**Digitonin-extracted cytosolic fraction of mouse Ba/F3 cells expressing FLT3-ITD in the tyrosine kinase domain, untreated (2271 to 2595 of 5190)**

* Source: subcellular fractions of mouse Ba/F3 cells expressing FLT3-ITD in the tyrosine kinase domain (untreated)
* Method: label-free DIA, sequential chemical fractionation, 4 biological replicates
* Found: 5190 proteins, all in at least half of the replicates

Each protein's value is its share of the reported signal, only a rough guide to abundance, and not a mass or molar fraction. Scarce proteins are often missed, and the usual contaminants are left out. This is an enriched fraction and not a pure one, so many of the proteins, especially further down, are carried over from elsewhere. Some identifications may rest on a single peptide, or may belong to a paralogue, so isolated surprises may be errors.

| Rank | Gene | Description | Abundance (ppm) | Detected in |
| --- | --- | --- | --- | --- |
| 2271 | Bcap29 | B-cell receptor-associated protein 29 | 40 | 3/4 |
| 2272 | Sec16a | Protein transport protein Sec16A | 40 | 4/4 |
| 2273 | Abcf3 | ATP-binding cassette sub-family F member 3 | 40 | 4/4 |
| 2274 | Elp4 | Elongator complex protein 4 | 40 | 4/4 |
| 2275 | Pabpc6 |  | 39 | 4/4 |
| 2276 | Nmd3 | 60S ribosomal export protein NMD3 | 39 | 4/4 |
| 2277 | Cst3 | Cystatin-C | 39 | 4/4 |
| 2278 | Ak1 | Adenylate kinase isoenzyme 1 | 39 | 4/4 |
| 2279 | Rmnd5a | E3 ubiquitin-protein ligase RMND5A | 39 | 4/4 |
| 2280 | Itsn2 | Intersectin-2 | 39 | 4/4 |
| 2281 | Rbm12 | RNA-binding protein 12 | 39 | 4/4 |
| 2282 | Rpp25l | Ribonuclease P protein subunit p25-like protein | 39 | 4/4 |
| 2283 | Hagh | Hydroxyacylglutathione hydrolase, mitochondrial | 39 | 4/4 |
| 2284 | Tkfc | Triokinase/FMN cyclase | 39 | 4/4 |
| 2285 | Irf3 | Interferon regulatory factor 3 | 39 | 4/4 |
| 2286 | Ppp4r3a | Serine/threonine-protein phosphatase 4 regulatory subunit 3A | 39 | 4/4 |
| 2287 | Mtmr6 | Phosphatidylinositol-3,5-bisphosphate 3-phosphatase MTMR6 | 39 | 4/4 |
| 2288 | Gba |  | 39 | 3/4 |
| 2289 | Babam2 | BRISC and BRCA1-A complex member 2 | 39 | 4/4 |
| 2290 | Mrfap1 | MORF4 family-associated protein 1 | 39 | 4/4 |
| 2291 | Lnpep | Leucyl-cystinyl aminopeptidase | 39 | 4/4 |
| 2292 | Pdrg1 | p53 and DNA damage-regulated protein 1 | 39 | 4/4 |
| 2293 | Ist1 | IST1 homolog | 39 | 4/4 |
| 2294 | Fbxo3 | F-box only protein 3 | 39 | 4/4 |
| 2295 | Spag7 | Sperm-associated antigen 7 | 39 | 4/4 |
| 2296 | Ado | 2-aminoethanethiol dioxygenase | 39 | 4/4 |
| 2297 | Fbxl15 | F-box/LRR-repeat protein 15 | 39 | 4/4 |
| 2298 | Thyn1 | Thymocyte nuclear protein 1 | 39 | 4/4 |
| 2299 | Gnpda1 | Glucosamine-6-phosphate deaminase 1 | 39 | 4/4 |
| 2300 | Eif2d | Eukaryotic translation initiation factor 2D | 39 | 4/4 |
| 2301 | Xrcc5 | X-ray repair cross-complementing protein 5 | 39 | 4/4 |
| 2302 | Lbh | Protein LBH | 39 | 4/4 |
| 2303 | Arhgef7 | Rho guanine nucleotide exchange factor 7 | 38 | 4/4 |
| 2304 | Snrpc | U1 small nuclear ribonucleoprotein C | 38 | 4/4 |
| 2305 | Utp3 | Something about silencing protein 10 | 38 | 3/4 |
| 2306 | Cog2 | Conserved oligomeric Golgi complex subunit 2 | 38 | 4/4 |
| 2307 | Pip4k2a | Phosphatidylinositol 5-phosphate 4-kinase type-2 alpha | 38 | 4/4 |
| 2308 | Tbk1 | Serine/threonine-protein kinase TBK1 | 38 | 4/4 |
| 2309 | Tbc1d1 | TBC1 domain family member 1 | 38 | 4/4 |
| 2310 | Aurkb | Aurora kinase B | 38 | 4/4 |
| 2311 | Nip7 | 60S ribosome subunit biogenesis protein NIP7 homolog | 38 | 4/4 |
| 2312 | Parp2 | Poly [ADP-ribose] polymerase 2 | 38 | 4/4 |
| 2313 | Me1 | NADP-dependent malic enzyme | 38 | 4/4 |
| 2314 | Tube1 | Tubulin epsilon chain | 38 | 4/4 |
| 2315 | Aven | Cell death regulator Aven | 38 | 4/4 |
| 2316 | Tbc1d9b | TBC1 domain family member 9B | 38 | 4/4 |
| 2317 | Grcc10 | Protein C10 | 38 | 4/4 |
| 2318 | Vcpkmt | Protein N-lysine methyltransferase METTL21D | 38 | 4/4 |
| 2319 | Spindoc | Spindlin interactor and repressor of chromatin-binding protein | 38 | 4/4 |
| 2320 | Fn3krp | Ketosamine-3-kinase | 38 | 4/4 |
| 2321 | Abraxas2 | BRISC complex subunit Abraxas 2 | 38 | 4/4 |
| 2322 | Prpf40a | Pre-mRNA-processing factor 40 homolog A | 38 | 3/4 |
| 2323 | Vipas39 | Spermatogenesis-defective protein 39 homolog | 38 | 4/4 |
| 2324 | Wdr33 | pre-mRNA 3' end processing protein WDR33 | 38 | 4/4 |
| 2325 | Ttc5 | Tetratricopeptide repeat protein 5 | 38 | 4/4 |
| 2326 | Thap12 | 52 kDa repressor of the inhibitor of the protein kinase | 38 | 4/4 |
| 2327 | Cstf1 | Cleavage stimulation factor subunit 1 | 38 | 4/4 |
| 2328 | Cblb | E3 ubiquitin-protein ligase CBL-B | 38 | 4/4 |
| 2329 | Rif1 | Telomere-associated protein RIF1 | 38 | 4/4 |
| 2330 | Uxt | Protein UXT | 38 | 4/4 |
| 2331 | Naa38 | N-alpha-acetyltransferase 38, NatC auxiliary subunit | 38 | 4/4 |
| 2332 | Mapk8 | Mitogen-activated protein kinase 8 | 38 | 4/4 |
| 2333 | Uhrf2 | E3 ubiquitin-protein ligase UHRF2 | 38 | 4/4 |
| 2334 | Gns | N-acetylglucosamine-6-sulfatase | 38 | 3/4 |
| 2335 | Brox | BRO1 domain-containing protein BROX | 38 | 4/4 |
| 2336 | Tsen54 | tRNA-splicing endonuclease subunit Sen54 | 38 | 4/4 |
| 2337 | Ddx19a | ATP-dependent RNA helicase DDX19A | 38 | 4/4 |
| 2338 | Sap30bp | SAP30-binding protein | 38 | 4/4 |
| 2339 | Psmg2 | Proteasome assembly chaperone 2 | 38 | 4/4 |
| 2340 | Pld4 | 5'-3' exonuclease PLD4 | 38 | 3/4 |
| 2341 | Herc2 | E3 ubiquitin-protein ligase HERC2 | 38 | 4/4 |
| 2342 | Nifk | MKI67 FHA domain-interacting nucleolar phosphoprotein | 38 | 4/4 |
| 2343 | Ddx23 |  | 38 | 3/4 |
| 2344 | Pik3r4 | Phosphoinositide 3-kinase regulatory subunit 4 | 38 | 4/4 |
| 2345 | Rprd1a | Regulation of nuclear pre-mRNA domain-containing protein 1A | 38 | 4/4 |
| 2346 | Cetn2 | Centrin-2 | 38 | 4/4 |
| 2347 | Ubr2 | E3 ubiquitin-protein ligase UBR2 | 38 | 4/4 |
| 2348 | Bud31 | Protein BUD31 homolog | 38 | 4/4 |
| 2349 | Mta1 | Metastasis-associated protein MTA1 | 38 | 4/4 |
| 2350 | Arfgap1 | ADP-ribosylation factor GTPase-activating protein 1 | 37 | 4/4 |
| 2351 | Rabep2 | Rab GTPase-binding effector protein 2 | 37 | 4/4 |
| 2352 | Nup133 | Nuclear pore complex protein Nup133 | 37 | 4/4 |
| 2353 | Ptpn23 | Tyrosine-protein phosphatase non-receptor type 23 | 37 | 4/4 |
| 2354 | Ankrd17 | Ankyrin repeat domain-containing protein 17 | 37 | 4/4 |
| 2355 | Dhps | Deoxyhypusine synthase | 37 | 4/4 |
| 2356 | Spag5 | Sperm-associated antigen 5 | 37 | 4/4 |
| 2357 | Ash2l | Set1/Ash2 histone methyltransferase complex subunit ASH2 | 37 | 4/4 |
| 2358 | Lipe | Hormone-sensitive lipase | 37 | 4/4 |
| 2359 | Dcun1d5 | DCN1-like protein 5 | 37 | 4/4 |
| 2360 | Ddx60 |  | 37 | 4/4 |
| 2361 | Rab3gap1 | Rab3 GTPase-activating protein catalytic subunit | 37 | 4/4 |
| 2362 | Dffb | DNA fragmentation factor subunit beta | 37 | 4/4 |
| 2363 | Galns | N-acetylgalactosamine-6-sulfatase | 37 | 3/4 |
| 2364 | Sh3kbp1 | SH3 domain-containing kinase-binding protein 1 | 37 | 4/4 |
| 2365 | Myo5a | Unconventional myosin-Va | 37 | 4/4 |
| 2366 | Parg | Poly(ADP-ribose) glycohydrolase | 37 | 4/4 |
| 2367 | Stambp | STAM-binding protein | 37 | 4/4 |
| 2368 | Mettl18 | Histidine protein methyltransferase 1 homolog | 37 | 4/4 |
| 2369 | Ptpn2 | Tyrosine-protein phosphatase non-receptor type 2 | 37 | 4/4 |
| 2370 | Xab2 | Pre-mRNA-splicing factor SYF1 | 37 | 4/4 |
| 2371 | Ankrd54 | Ankyrin repeat domain-containing protein 54 | 37 | 4/4 |
| 2372 | Ascc2 | Activating signal cointegrator 1 complex subunit 2 | 37 | 4/4 |
| 2373 | Copg2 | Coatomer subunit gamma-2 | 37 | 4/4 |
| 2374 | Prmt3 | Protein arginine N-methyltransferase 3 | 37 | 4/4 |
| 2375 | Prpf6 | Pre-mRNA-processing factor 6 | 37 | 4/4 |
| 2376 | Ints7 | Integrator complex subunit 7 | 37 | 4/4 |
| 2377 | Appl1 | DCC-interacting protein 13-alpha | 37 | 4/4 |
| 2378 | Plcb3 | 1-phosphatidylinositol 4,5-bisphosphate phosphodiesterase beta-3 | 37 | 4/4 |
| 2379 | Tgfb1 | Transforming growth factor beta-1 proprotein | 37 | 4/4 |
| 2380 | Stfa3 | Stefin-3 | 37 | 4/4 |
| 2381 | Paf1 | RNA polymerase II-associated factor 1 homolog | 37 | 4/4 |
| 2382 | Tyw5 | tRNA wybutosine-synthesizing protein 5 | 37 | 4/4 |
| 2383 | Pds5a | Sister chromatid cohesion protein PDS5 homolog A | 37 | 4/4 |
| 2384 | Pole | DNA polymerase epsilon catalytic subunit A | 37 | 4/4 |
| 2385 | Stxbp1 | Syntaxin-binding protein 1 | 37 | 4/4 |
| 2386 | Smchd1 | Structural maintenance of chromosomes flexible hinge domain-containing protein 1 | 37 | 4/4 |
| 2387 | Tacc3 | Transforming acidic coiled-coil-containing protein 3 | 37 | 4/4 |
| 2388 | Galk2 | N-acetylgalactosamine kinase | 37 | 4/4 |
| 2389 | C1d | Nuclear nucleic acid-binding protein C1D | 37 | 3/4 |
| 2390 | Esyt1 | Extended synaptotagmin-1 | 37 | 4/4 |
| 2391 | Nvl | Nuclear valosin-containing protein-like | 37 | 4/4 |
| 2392 | Rnf20 | E3 ubiquitin-protein ligase BRE1A | 37 | 4/4 |
| 2393 | Cwc15 | Spliceosome-associated protein CWC15 homolog | 37 | 4/4 |
| 2394 | Lrrc59 | Leucine-rich repeat-containing protein 59 | 37 | 3/4 |
| 2395 | Nadk | NAD kinase | 37 | 4/4 |
| 2396 | Galt | Galactose-1-phosphate uridylyltransferase | 37 | 4/4 |
| 2397 | Mtdh | Protein LYRIC | 36 | 3/4 |
| 2398 | Rbm10 |  | 36 | 4/4 |
| 2399 | Akt1 | RAC-alpha serine/threonine-protein kinase | 36 | 4/4 |
| 2400 | Foxk1 | Forkhead box protein K1 | 36 | 4/4 |
| 2401 | Pck2 | Phosphoenolpyruvate carboxykinase [GTP], mitochondrial | 36 | 4/4 |
| 2402 | Tfrc | Transferrin receptor protein 1 | 36 | 4/4 |
| 2403 | Rps6kb2 | Ribosomal protein S6 kinase beta-2 | 36 | 4/4 |
| 2404 | Dffa | DNA fragmentation factor subunit alpha | 36 | 4/4 |
| 2405 | Napg | Gamma-soluble NSF attachment protein | 36 | 4/4 |
| 2406 | Sra1 | Steroid receptor RNA activator 1 | 36 | 4/4 |
| 2407 | Acap2 | Arf-GAP with coiled-coil, ANK repeat and PH domain-containing protein 2 | 36 | 4/4 |
| 2408 | Vps35l | VPS35 endosomal protein-sorting factor-like | 36 | 4/4 |
| 2409 | Aspscr1 | Tether containing UBX domain for GLUT4 | 36 | 4/4 |
| 2410 | Ctbs | Di-N-acetylchitobiase | 36 | 3/4 |
| 2411 | Mettl3 | N(6)-adenosine-methyltransferase catalytic subunit METTL3 | 36 | 4/4 |
| 2412 | Cxxc1 | CXXC-type zinc finger protein 1 | 36 | 4/4 |
| 2413 | Srgap2 | SLIT-ROBO Rho GTPase-activating protein 2 | 36 | 4/4 |
| 2414 | Myd88 | Myeloid differentiation primary response protein MyD88 | 36 | 4/4 |
| 2415 | Rb1 | Retinoblastoma-associated protein | 36 | 4/4 |
| 2416 | Hdac6 | Protein deacetylase HDAC6 | 36 | 4/4 |
| 2417 | Fgfr1op |  | 36 | 4/4 |
| 2418 | Hdac2 | Histone deacetylase 2 | 36 | 4/4 |
| 2419 | Dnajc6 | Auxilin | 36 | 4/4 |
| 2420 | Zmat2 | Zinc finger matrin-type protein 2 | 36 | 4/4 |
| 2421 | Padi2 | Protein-arginine deiminase type-2 | 36 | 4/4 |
| 2422 | Esf1 | ESF1 homolog | 36 | 4/4 |
| 2423 | Cdkn2d | Cyclin-dependent kinase 4 inhibitor D | 36 | 4/4 |
| 2424 | Ctnna1 | Catenin alpha-1 | 36 | 4/4 |
| 2425 | Ints11 | Integrator complex subunit 11 | 36 | 4/4 |
| 2426 | Skap2 | Src kinase-associated phosphoprotein 2 | 36 | 4/4 |
| 2427 | Clasp2 | CLIP-associating protein 2 | 36 | 4/4 |
| 2428 | Dhx29 | ATP-dependent RNA helicase DHX29 | 36 | 4/4 |
| 2429 | Exosc9 | Exosome complex component RRP45 | 36 | 4/4 |
| 2430 | Emc8 | ER membrane protein complex subunit 8 | 36 | 4/4 |
| 2431 | Itga4 | Integrin alpha-4 | 36 | 4/4 |
| 2432 | Trmt10c | tRNA methyltransferase 10 homolog C | 35 | 3/4 |
| 2433 | Snx15 | Sorting nexin-15 | 35 | 4/4 |
| 2434 | Kif16b | Kinesin-like protein KIF16B | 35 | 4/4 |
| 2435 | Rbpms2 | RNA-binding protein with multiple splicing 2 | 35 | 4/4 |
| 2436 | Cpox | Oxygen-dependent coproporphyrinogen-III oxidase, mitochondrial | 35 | 4/4 |
| 2437 | Cutc | Copper homeostasis protein cutC homolog | 35 | 4/4 |
| 2438 | Mad1l1 | Mitotic spindle assembly checkpoint protein MAD1 | 35 | 4/4 |
| 2439 | Med1 | Mediator of RNA polymerase II transcription subunit 1 | 35 | 4/4 |
| 2440 | Ube2d2 | Ubiquitin-conjugating enzyme E2 D2 | 35 | 4/4 |
| 2441 | Stk17b | Serine/threonine-protein kinase 17B | 35 | 4/4 |
| 2442 | Acot11 | Acyl-coenzyme A thioesterase 11 | 35 | 4/4 |
| 2443 | Dennd1a | DENN domain-containing protein 1A | 35 | 4/4 |
| 2444 | Wrap53 | Telomerase Cajal body protein 1 | 35 | 4/4 |
| 2445 | Atxn7l3b | Ataxin-7-like protein 3B | 35 | 3/4 |
| 2446 | Sec22b | Vesicle-trafficking protein SEC22b | 35 | 4/4 |
| 2447 | Ppp2r5c | Serine/threonine-protein phosphatase 2A 56 kDa regulatory subunit gamma isoform | 35 | 4/4 |
| 2448 | Cyth2 | Cytohesin-2 | 35 | 3/4 |
| 2449 | Pus1 | Pseudouridylate synthase 1 homolog | 35 | 4/4 |
| 2450 | Lrrfip1 | Leucine-rich repeat flightless-interacting protein 1 | 35 | 4/4 |
| 2451 | Tsg101 | Tumor susceptibility gene 101 protein | 35 | 4/4 |
| 2452 | Ivns1abp | Influenza virus NS1A-binding protein homolog | 35 | 4/4 |
| 2453 | Tfdp1 | Transcription factor Dp-1 | 35 | 4/4 |
| 2454 | Eif2ak2 | Interferon-induced, double-stranded RNA-activated protein kinase | 35 | 4/4 |
| 2455 | Kras | GTPase KRas | 35 | 4/4 |
| 2456 | Srrm1 | Serine/arginine repetitive matrix protein 1 | 35 | 4/4 |
| 2457 | Dnaaf5 | Dynein axonemal assembly factor 5 | 35 | 4/4 |
| 2458 | Pno1 | RNA-binding protein PNO1 | 35 | 4/4 |
| 2459 | Eif4e2 | Eukaryotic translation initiation factor 4E type 2 | 35 | 4/4 |
| 2460 | Ccar1 | Cell division cycle and apoptosis regulator protein 1 | 35 | 4/4 |
| 2461 | Pdzd11 | PDZ domain-containing protein 11 | 35 | 4/4 |
| 2462 | Nr2c2ap | Nuclear receptor 2C2-associated protein | 35 | 4/4 |
| 2463 | Lrrc20 | Leucine-rich repeat-containing protein 20 | 35 | 4/4 |
| 2464 | Tma16 | Translation machinery-associated protein 16 | 35 | 4/4 |
| 2465 | Haus5 | HAUS augmin-like complex subunit 5 | 35 | 4/4 |
| 2466 | Ccdc97 | Coiled-coil domain-containing protein 97 | 35 | 4/4 |
| 2467 | Mettl14 | N(6)-adenosine-methyltransferase non-catalytic subunit METTL14 | 35 | 4/4 |
| 2468 | Fxr2 | RNA-binding protein FXR2 | 35 | 4/4 |
| 2469 | Morf4l2 | Mortality factor 4-like protein 2 | 35 | 4/4 |
| 2470 | Cyb5r4 | Cytochrome b5 reductase 4 | 35 | 4/4 |
| 2471 | Aftph | Aftiphilin | 35 | 4/4 |
| 2472 | Cdc20 | Cell division cycle protein 20 homolog | 35 | 4/4 |
| 2473 | Dlgap4 | Disks large-associated protein 4 | 35 | 4/4 |
| 2474 | Rbm33 | RNA-binding protein 33 | 35 | 4/4 |
| 2475 | Arfgef1 | Brefeldin A-inhibited guanine nucleotide-exchange protein 1 | 34 | 4/4 |
| 2476 | Strip1 | Striatin-interacting protein 1 | 34 | 4/4 |
| 2477 | Cbx5 | Chromobox protein homolog 5 | 34 | 4/4 |
| 2478 | Mov10 | Putative helicase MOV-10 | 34 | 4/4 |
| 2479 | Upp1 | Uridine phosphorylase 1 | 34 | 4/4 |
| 2480 | Dhx16 |  | 34 | 4/4 |
| 2481 | Ccdc117 | Coiled-coil domain-containing protein 117 | 34 | 4/4 |
| 2482 | Gon4l | GON-4-like protein | 34 | 4/4 |
| 2483 | Wdr36 |  | 34 | 4/4 |
| 2484 | Txnip | Thioredoxin-interacting protein | 34 | 4/4 |
| 2485 | Ppp1r11 | E3 ubiquitin-protein ligase PPP1R11 | 34 | 4/4 |
| 2486 | Epb41 | Protein 4.1 | 34 | 4/4 |
| 2487 | Rbm5 | RNA-binding protein 5 | 34 | 4/4 |
| 2488 | Dgkg | Diacylglycerol kinase gamma | 34 | 4/4 |
| 2489 | Mvb12a | Multivesicular body subunit 12A | 34 | 4/4 |
| 2490 | Aga | N(4)-(beta-N-acetylglucosaminyl)-L-asparaginase | 34 | 3/4 |
| 2491 | Cmss1 | Protein CMSS1 | 34 | 4/4 |
| 2492 | Rad1 | Cell cycle checkpoint protein RAD1 | 34 | 4/4 |
| 2493 | Smarca5 | SWI/SNF-related matrix-associated actin-dependent regulator of chromatin subfamily A member 5 | 34 | 4/4 |
| 2494 | Rassf2 | Ras association domain-containing protein 2 | 34 | 4/4 |
| 2495 | Fes | Tyrosine-protein kinase Fes/Fps | 34 | 4/4 |
| 2496 | Ripor1 | Rho family-interacting cell polarization regulator 1 | 34 | 4/4 |
| 2497 | Arfip2 | Arfaptin-2 | 34 | 4/4 |
| 2498 | Top2a | DNA topoisomerase 2-alpha | 34 | 4/4 |
| 2499 | Map3k7 | Mitogen-activated protein kinase kinase kinase 7 | 34 | 4/4 |
| 2500 | Fhit | Bis(5'-adenosyl)-triphosphatase | 34 | 4/4 |
| 2501 | Mindy1 | Ubiquitin carboxyl-terminal hydrolase MINDY-1 | 34 | 4/4 |
| 2502 | Ric8a | Chaperone Ric-8A | 34 | 4/4 |
| 2503 | Aldh7a1 | Alpha-aminoadipic semialdehyde dehydrogenase | 34 | 4/4 |
| 2504 | Mpo | Myeloperoxidase | 34 | 4/4 |
| 2505 | Tor2a |  | 34 | 3/4 |
| 2506 | Mphosph10 | U3 small nucleolar ribonucleoprotein protein MPP10 | 34 | 4/4 |
| 2507 | Timm13 | Mitochondrial import inner membrane translocase subunit Tim13 | 34 | 4/4 |
| 2508 | Aak1 | AP2-associated protein kinase 1 | 34 | 4/4 |
| 2509 | Osbpl1a | Oxysterol-binding protein-related protein 1 | 34 | 4/4 |
| 2510 | Zfand1 | AN1-type zinc finger protein 1 | 34 | 4/4 |
| 2511 | Dnajc17 | DnaJ homolog subfamily C member 17 | 34 | 4/4 |
| 2512 | Rab3gap2 | Rab3 GTPase-activating protein non-catalytic subunit | 34 | 4/4 |
| 2513 | Cyfip2 | Cytoplasmic FMR1-interacting protein 2 | 34 | 4/4 |
| 2514 | Ldah | Lipid droplet-associated hydrolase | 34 | 4/4 |
| 2515 | Tbcc | Tubulin-specific chaperone C | 34 | 4/4 |
| 2516 | Bloc1s3 | Biogenesis of lysosome-related organelles complex 1 subunit 3 | 33 | 4/4 |
| 2517 | Rnaseh1 | Ribonuclease H1 | 33 | 4/4 |
| 2518 | Vps45 | Vacuolar protein sorting-associated protein 45 | 33 | 4/4 |
| 2519 | Tle4 | Transducin-like enhancer protein 4 | 33 | 4/4 |
| 2520 | Fibp | Acidic fibroblast growth factor intracellular-binding protein | 33 | 4/4 |
| 2521 | Lrrc1 | Leucine-rich repeat-containing protein 1 | 33 | 4/4 |
| 2522 | Stk11 | Serine/threonine-protein kinase STK11 | 33 | 4/4 |
| 2523 | Urm1 | Ubiquitin-related modifier 1 | 33 | 4/4 |
| 2524 | Peak1 | Inactive tyrosine-protein kinase PEAK1 | 33 | 4/4 |
| 2525 | Ythdf1 | YTH domain-containing family protein 1 | 33 | 4/4 |
| 2526 | Rab33b | Ras-related protein Rab-33B | 33 | 3/4 |
| 2527 | Ypel5 | Protein yippee-like 5 | 33 | 4/4 |
| 2528 | Arap3 | Arf-GAP with Rho-GAP domain, ANK repeat and PH domain-containing protein 3 | 33 | 4/4 |
| 2529 | Senp3 | Sentrin-specific protease 3 | 33 | 4/4 |
| 2530 | Ebna1bp2 | Probable rRNA-processing protein EBP2 | 33 | 4/4 |
| 2531 | Sep-08 |  | 33 | 4/4 |
| 2532 | Cdkn2c | Cyclin-dependent kinase 4 inhibitor C | 33 | 4/4 |
| 2533 | Diaph3 | Protein diaphanous homolog 3 | 33 | 4/4 |
| 2534 | Ate1 | Arginyl-tRNA--protein transferase 1 | 33 | 4/4 |
| 2535 | Cog6 | Conserved oligomeric Golgi complex subunit 6 | 33 | 4/4 |
| 2536 | Cog4 | Conserved oligomeric Golgi complex subunit 4 | 33 | 4/4 |
| 2537 | Nup85 | Nuclear pore complex protein Nup85 | 33 | 4/4 |
| 2538 | Mapk9 | Mitogen-activated protein kinase 9 | 33 | 4/4 |
| 2539 | Aldoart2 |  | 33 | 4/4 |
| 2540 | Ccdc9 | Coiled-coil domain-containing protein 9 | 33 | 4/4 |
| 2541 | Taok3 | Serine/threonine-protein kinase TAO3 | 33 | 4/4 |
| 2542 | Jmy | Junction-mediating and -regulatory protein | 33 | 4/4 |
| 2543 | Zadh2 |  | 33 | 4/4 |
| 2544 | Thg1l | Probable tRNA(His) guanylyltransferase | 33 | 4/4 |
| 2545 | Mre11 | Double-strand break repair protein MRE11 | 33 | 4/4 |
| 2546 | Ppp2r5e | Serine/threonine-protein phosphatase 2A 56 kDa regulatory subunit epsilon isoform | 33 | 4/4 |
| 2547 | Rabggta | Geranylgeranyl transferase type-2 subunit alpha | 33 | 4/4 |
| 2548 | Cdc73 | Parafibromin | 33 | 4/4 |
| 2549 | Aldoc | Fructose-bisphosphate aldolase C | 33 | 4/4 |
| 2550 | Map3k20 | Mitogen-activated protein kinase kinase kinase 20 | 33 | 4/4 |
| 2551 | Ncoa2 | Nuclear receptor coactivator 2 | 33 | 4/4 |
| 2552 | 2410004B18Rik |  | 33 | 3/4 |
| 2553 | Ifi35 | Interferon-induced 35 kDa protein homolog | 33 | 4/4 |
| 2554 | Exoc1 | Exocyst complex component 1 | 33 | 4/4 |
| 2555 | Ecd | Protein ecdysoneless homolog | 33 | 4/4 |
| 2556 | Hsd17b12 | Very-long-chain 3-oxoacyl-CoA reductase | 33 | 2/4 |
| 2557 | Wdr43 | WD repeat-containing protein 43 | 33 | 4/4 |
| 2558 | Spg21 | Maspardin | 33 | 4/4 |
| 2559 | Strn3 | Striatin-3 | 33 | 4/4 |
| 2560 | Rab4a | Ras-related protein Rab-4A | 33 | 4/4 |
| 2561 | Slc4a1ap |  | 33 | 4/4 |
| 2562 | Nudt3 | Diphosphoinositol polyphosphate phosphohydrolase 1 | 33 | 4/4 |
| 2563 | Snapc4 | snRNA-activating protein complex subunit 4 | 33 | 4/4 |
| 2564 | Plcb2 | 1-phosphatidylinositol 4,5-bisphosphate phosphodiesterase beta-2 | 32 | 4/4 |
| 2565 | Tfip11 | Tuftelin-interacting protein 11 | 32 | 4/4 |
| 2566 | Acbd6 | Acyl-CoA-binding domain-containing protein 6 | 32 | 4/4 |
| 2567 | Cks1b | Cyclin-dependent kinases regulatory subunit 1 | 32 | 3/4 |
| 2568 | Rabl6 | Rab-like protein 6 | 32 | 4/4 |
| 2569 | Wasf2 | Actin-binding protein WASF2 | 32 | 4/4 |
| 2570 | Ercc6l | DNA excision repair protein ERCC-6-like | 32 | 4/4 |
| 2571 | Fblim1 | Filamin-binding LIM protein 1 | 32 | 4/4 |
| 2572 | Eef1akmt1 | EEF1A lysine methyltransferase 1 | 32 | 4/4 |
| 2573 | Ralb | Ras-related protein Ral-B | 32 | 4/4 |
| 2574 | Stk38l | Serine/threonine-protein kinase 38-like | 32 | 4/4 |
| 2575 | Cdk5rap3 | CDK5 regulatory subunit-associated protein 3 | 32 | 4/4 |
| 2576 | Dmxl1 | DmX-like protein 1 | 32 | 4/4 |
| 2577 | Fancd2 | Fanconi anemia group D2 protein homolog | 32 | 4/4 |
| 2578 | Hdgfl2 | Hepatoma-derived growth factor-related protein 2 | 32 | 4/4 |
| 2579 | Ints5 | Integrator complex subunit 5 | 32 | 4/4 |
| 2580 | Gpsm1 | G-protein-signaling modulator 1 | 32 | 4/4 |
| 2581 | Dnajc13 |  | 32 | 4/4 |
| 2582 | Cog7 | Conserved oligomeric Golgi complex subunit 7 | 32 | 4/4 |
| 2583 | Vps37b | Vacuolar protein sorting-associated protein 37B | 32 | 4/4 |
| 2584 | Rrbp1 | Ribosome-binding protein 1 | 32 | 3/4 |
| 2585 | Optn | Optineurin | 32 | 4/4 |
| 2586 | Utp18 | U3 small nucleolar RNA-associated protein 18 homolog | 32 | 4/4 |
| 2587 | Pttg1ip | Pituitary tumor-transforming gene 1 protein-interacting protein | 32 | 3/4 |
| 2588 | Ppif | Peptidyl-prolyl cis-trans isomerase F, mitochondrial | 32 | 3/4 |
| 2589 | Arfgef2 | Brefeldin A-inhibited guanine nucleotide-exchange protein 2 | 32 | 4/4 |
| 2590 | Notch2 | Neurogenic locus notch homolog protein 2 | 32 | 4/4 |
| 2591 | Pla2g16 |  | 32 | 4/4 |
| 2592 | Tcf3 | Transcription factor E2-alpha | 32 | 4/4 |
| 2593 | Prpf39 | Pre-mRNA-processing factor 39 | 32 | 4/4 |
| 2594 | Numa1 | Nuclear mitotic apparatus protein 1 | 32 | 4/4 |
| 2595 | Ptpn18 | Tyrosine-protein phosphatase non-receptor type 18 | 32 | 4/4 |